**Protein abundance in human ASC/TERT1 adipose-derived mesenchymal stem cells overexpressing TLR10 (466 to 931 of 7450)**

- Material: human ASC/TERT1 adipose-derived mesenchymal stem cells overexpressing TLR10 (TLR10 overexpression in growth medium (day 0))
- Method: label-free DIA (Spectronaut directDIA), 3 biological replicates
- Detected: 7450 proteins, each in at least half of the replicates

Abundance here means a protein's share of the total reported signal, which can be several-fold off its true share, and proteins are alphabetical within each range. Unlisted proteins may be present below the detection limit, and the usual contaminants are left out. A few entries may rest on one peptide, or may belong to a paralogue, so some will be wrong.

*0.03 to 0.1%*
- AKR1B1
- ANP32A
- ANXA7
- ARF4
- ARHGAP1
- ARPC2
- B2M
- CD44
- CDC37
- CDC42
- COX7C
- CPNE3
- DDB1
- DDX3X
- DHX9
- ECH1
- EEA1
- EIF3B
- EIF4G1
- ELOC
- EMD
- ERO1A
- FAM114A1
- FBL
- GLOD4
- GNAI2
- GNS
- HADH
- HLA-F
- HNRNPAB
- HNRNPH3
- HSD17B4
- IGF2BP2
- LMNB2
- LRP1
- LTA4H
- MACROH2A1
- MAP1A
- MESD
- NACA
- NUDC
- PAFAH1B1
- PDHB
- PEBP1
- PFKL
- PLOD1
- PLOD3
- PRKDC
- PSMD4
- PTBP1
- PTMA
- PYGB
- RAB1A
- RAB2B
- RARS1
- RNPEP
- RPL39/RPL39P5
- RTCB
- RTN4
- S100A10
- SEC13
- SERBP1
- SLC25A4
- SNX3
- SPTAN1
- TAF15
- TFRC
- TMEM258
- TPT1
- TRIM28
- U2AF2
- UBE2L3
- UBE2M
- UPF2
- UTRN
- VPS26A
- YBX1
- ZYX

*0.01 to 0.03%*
- ACAA2
- ACBD3
- ACO1
- ACO2
- ACSL3
- ACTA2
- ACTBL2
- ACTR1A
- ADAM9
- AHSA1
- AIMP1
- AK1
- AK3
- AK5
- AKAP12
- AKR1A1
- ALCAM
- ALDH1L2
- AMPD2
- ANP32B
- AP2A2
- AP2B1
- AP2M1
- AP3B1
- APEH
- APEX1
- API5
- APRT
- ARL3
- ARL6IP5
- ARPC5L
- ASNS
- ATAD3A
- ATL3
- ATP5F1C
- ATP5ME
- ATP5MF
- ATP5PB
- ATP6V0D1
- ATP6V1B2
- BASP1
- BCAP29
- BLVRB
- BSG
- BTF3L4
- BZW1
- C1QBP
- CACNG6
- CAD
- CAMK2D
- CAND1
- CANX
- CAPG
- CARHSP1
- CAT
- CAVIN3
- CCAR2
- CCT5
- CD151
- CD81
- CDC27
- CDV3
- CHCHD2
- CHCHD3
- CHMP4B
- CLTA
- CLTB
- CMPK1
- CNBP
- CNDP2
- CNRIP1
- COPB1
- COPE
- COPS4
- COPZ1
- COX4I1
- COX6C
- CRKL
- CRYBG3
- CSE1L
- CSRP1
- CTNND1
- CTSK
- CTSZ
- CWF19L1
- CYBRD1
- CYC1
- CZIB
- DARS1
- DBN1
- DBNL
- DCTN2
- DDT
- DDX17
- DDX19B
- DDX6
- DLAT
- DNM1L
- DNM2
- DPP4
- DSTN
- DYNC1LI2
- DYNLRB1
- EEF1E1
- EFHD2
- EFTUD2
- EIF2S2
- EIF2S3
- EIF3A
- EIF3D
- EIF3E
- EIF3G
- EIF3H
- EIF3I
- EIF3K
- EIF3L
- EIF4A3
- EIF4E
- EIF4EBP1
- EIF4G2
- EIF5
- EIF6
- ELAVL1
- ENPP1
- EPB41L2
- EPRS1
- ERAP1
- ERP29
- ERP44
- ETHE1
- EZR
- FARSB
- FAU
- FBLL1
- FDPS
- FERMT2
- FHL2
- FKBP3
- FUBP3
- GALNT2
- GART
- GBA1
- GCAT
- GCN1
- GET3
- GGH
- GLB1
- GLG1
- GLRX
- GLRX3
- GNA11
- GNB1
- GNPDA1
- GPX4
- GPX8
- GRPEL1
- GSTM3
- H2AC4/H2AC25
- H2AX
- H2AZ1/H2AZ2
- HARS1
- HEXA
- HK1
- HLA-B
- HMGA2
- HMGB2
- HMGN2
- HNRNPDL
- HNRNPF
- HNRNPUL1
- HNRNPUL2
- HP1BP3
- HPRT1
- HSPA2
- HYOU1
- IARS2
- IDH2
- IDH3A
- IFI16
- IKBIP
- ILF2
- ILK
- IMMT
- IMPA1
- IMPDH1
- IPO7
- ITGA5
- KARS1
- KYAT3
- LANCL1
- LAP3
- LARS1
- LIMA1
- LIMS1
- LMCD1
- LONP1
- LRPPRC
- LSM3
- LYPLA1
- MAK16
- MAPRE1
- MAT2B
- MATR3
- MBNL1
- MCFD2
- MCM7
- MGST1
- MOGS
- MT-CO2
- MT1F
- MTDH
- MYO1B
- NAGK
- NAMPT
- NANS
- NAP1L1
- NAP1L4
- NAPA
- NARS1
- NASP
- NDRG1
- NDUFA13
- NDUFA4
- NDUFV1
- NEDD8
- NENF
- NIBAN2
- NNMT
- NOP56
- NOP58
- NPEPPS
- NRAS
- NSDHL
- NSF
- NSFL1C
- NSUN7
- NUCB1
- NUP93
- OSTC
- OTUB1
- OXCT1
- P3H1
- PABPN1
- PAK2
- PARP1
- PCBP3
- PCMT1
- PCNA
- PDAP1
- PDHA1
- PDIA5
- PDLIM4
- PDLIM5
- PEPD
- PFDN1
- PFKM
- PGM2
- PGM3
- PITPNB
- PLBD2
- PLS1
- PML
- PPA1
- PPME1
- PPP2CB
- PPP2R2A
- PRAF2
- PREP
- PRKAR1A
- PRMT1
- PRPF8
- PSMA2
- PSMA3
- PSMC5
- PSMC6
- PSMD14
- PSMD2
- PSMD3
- PSMD6
- PSMD7
- PSMD8
- PSME2
- PSPC1
- PTBP3
- PTGR1
- PTK7
- PUF60
- PYCR1
- PYGL
- QDPR
- RAB10
- RAB14
- RAB18
- RAB6A
- RAB9A
- RAD23A
- RANBP2
- RCC2
- RCN2
- RECQL
- RIDA
- RO60
- RPL13A
- RPL19
- RPL23A
- RPL24
- RPL27
- RPL29
- RPL31
- RPL36A
- RPL37
- RPL38
- RPS14
- RPS27L
- RPS7
- RRAS2
- RSL1D1
- RSU1
- S100A16
- SAR1A
- SARNP
- SCARB2
- SCD
- SCP2
- SDCBP
- SEC24D
- SEC61B
- SEPTIN7
- SF3B1
- SF3B3
- SFXN3
- SH3BGRL
- SKP1
- SLC25A1
- SLC25A5
- SNRPA1
- SNRPD3
- SNTB2
- SNX1
- SNX6
- SP100
- SPTBN1
- SRI
- SRP14
- SRRM2
- SRSF2
- SRSF7
- ST13
- STARD13
- STAT1
- STOML2
- STT3A
- SUCLG2
- SWAP70
- TAGLN
- TARDBP
- TARS1
- TBCB
- TEF
- THBS1
- THY1
- TMED5
- TMEM119
- TMEM43
- TMOD3
- TMPO
- TMX1
- TNKS1BP1
- TNPO1
- TPR
- TUBA1C
- TUBB2A
- TXNDC12
- TXNDC17
- TXNRD1
- U2AF1
- UBE2D3
- UBQLN1
- UFM1
- UGGT1
- UQCRC1
- UQCRH
- VARS1
- VDAC3
- VPS35
- WARS1
- XPO1
- YES1